**Mus musculus Trim37 (E3 ubiquitin-protein ligase TRIM37) [Q6PCX9]**

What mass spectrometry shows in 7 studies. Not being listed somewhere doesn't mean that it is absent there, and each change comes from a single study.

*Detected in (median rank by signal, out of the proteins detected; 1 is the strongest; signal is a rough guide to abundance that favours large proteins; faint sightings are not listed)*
  round spermatids | rank 3300 of 7000 (1 study)
  pelvis | rank 3800 of 6100 (1 study)
  spermatogonia | rank 4600 of 7300 (1 study)
  primary neurons | rank 5200 of 9200 (1 study)
  spinal cord stem cell cultures | rank 4900 of 7700 (1 study)
  spermatocytes | rank 4700 of 7000 (1 study)
  testis | rank 6000 of 9500 (2 studies, 5200 to 6700)

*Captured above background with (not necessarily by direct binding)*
  Homer1 intrabody-TurboID vs control TurboID [biotinylated proteins captured from hippocampal CA1 pyramidal neurons of mice]: 14x (n=4)
  PSD-targeted TurboID vs no TurboID [streptavidin pull-downs from somatosensory cortex of Sim1-Cre mice (layer 5 PT neurons)]: quantified only in Sim1 PSD (n=2)